# Acylcarnitines in vehicle-treated human BT-474 breast cancer cells

Extracts of BT-474 human breast cancer cells, grown in RPMI-1640 with dialysed serum and given only the DMSO vehicle for 24 h, were profiled for acylcarnitines. Acylcarnitines are fatty acids and other acyl groups attached to carnitine, the form in which acyl chains are moved into mitochondria. They were detected on a triple quadrupole by scanning for precursors of the m/z 85 fragment that all carnitine esters share.

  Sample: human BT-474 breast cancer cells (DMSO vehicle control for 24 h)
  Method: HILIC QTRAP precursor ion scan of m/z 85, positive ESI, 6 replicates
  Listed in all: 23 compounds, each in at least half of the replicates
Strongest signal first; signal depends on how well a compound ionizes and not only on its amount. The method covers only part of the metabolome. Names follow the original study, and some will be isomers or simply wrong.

{"rank": 1, "compound": "CAR 2:0"}
{"rank": 2, "compound": "Butyrylcarnitine"}
{"rank": 3, "compound": "Valerylcarnitine"}
{"rank": 4, "compound": "Propionylcarnitine"}
{"rank": 5, "compound": "CAR 16:0"}
{"rank": 6, "compound": "CAR 14:0"}
{"rank": 7, "compound": "CAR 6:0"}
{"rank": 8, "compound": "Heptanoylcarnitine"}
{"rank": 9, "compound": "CAR 16:1"}
{"rank": 10, "compound": "CAR 8:0"}
{"rank": 11, "compound": "CAR 18:1"}
{"rank": 12, "compound": "CAR 18:0"}
{"rank": 13, "compound": "CAR 14:1"}
{"rank": 14, "compound": "CAR 12:0"}
{"rank": 15, "compound": "CAR 15:0"}
{"rank": 16, "compound": "CAR 12:1"}
{"rank": 17, "compound": "CAR 11:0"}
{"rank": 18, "compound": "CAR 3:0;DC"}
{"rank": 19, "compound": "CAR 17:0"}
{"rank": 20, "compound": "CAR 9:0"}
{"rank": 21, "compound": "CAR 13:0"}
{"rank": 22, "compound": "CAR 17:1"}
{"rank": 23, "compound": "Formylcarnitine"}

Acetylcarnitine dominates, followed by short-chain species such as butyryl-, valeryl- and propionylcarnitine, while long-chain species such as palmitoyl- and oleoylcarnitine are far weaker.